## Abhd18, Protein ABHD18, Mus musculus

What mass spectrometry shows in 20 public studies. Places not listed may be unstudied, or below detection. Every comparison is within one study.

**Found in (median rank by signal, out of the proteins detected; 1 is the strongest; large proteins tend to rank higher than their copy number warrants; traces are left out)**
• primary neurons | no. 2700 of 9200 (1 study)
• heart | no. 2600 of 4800 (7 studies, 1700 to 3300)
• right ventricle | no. 3300 of 4900 (1 study)
• lymph node T cells | no. 4300 of 7000 (1 study)

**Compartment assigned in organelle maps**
• mitochondrion (UniProt gives secreted) | liver

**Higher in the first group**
• TLR9 ligand added vs none, in wild-type B cells stimulated with anti-IgM and anti-CD40 [splenic CD23+ B cells from mice, purified and stimulated in vitro]: 2-fold (n=4)
• TLR9 ligand added vs none, in Rock1 knockout B cells stimulated with anti-IgM and anti-CD40 [splenic CD23+ B cells from mice, purified and stimulated in vitro]: 2.1-fold (n=4)
• CD3/CD28 stimulation for 48 h vs not stimulated, Foxk1 knockout [CD8+ T cells from wild-type mice]: quantified only in KO 48 h (n=4)
• CRM12 C. rodentium-attached cells (6 dpi) vs uninfected [EpCAM+ colonic epithelial cells sorted from distal colon of C57BL/6 mice]: 1.3-fold (n=3)
• liver-specific Lonp1 knockout vs wild type [liver of mice]: 2.9-fold (n=3)
• zygotene vs leptotene spermatocytes [sorted male germ cells from mouse testis]: 1.7-fold (n=3)

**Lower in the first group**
• heterozygous Chchd10 mutant knock-in vs wild type [heart tissue of mice]: 2-fold (n=4)
• Rbm20 P635L knock-in vs wild type [NP-40 soluble fraction of left ventricles of 14-17 week old mice]: 1.4-fold (n=6)
• Pkp2 conditional knockout vs control [right ventricle of mice]: 1.9-fold (n=5)
• high-fat diet, L-NAME and chronic hypoxia vs standard chow diet [right ventricle of adult mice]: 1.7-fold (n=4)

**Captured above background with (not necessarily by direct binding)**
• RACK2 pull-down vs beads without RACK2, both with 10 uM KIKIC peptide [pull-downs with avidin beads from mouse liver lysate]: 2.1-fold (n=2)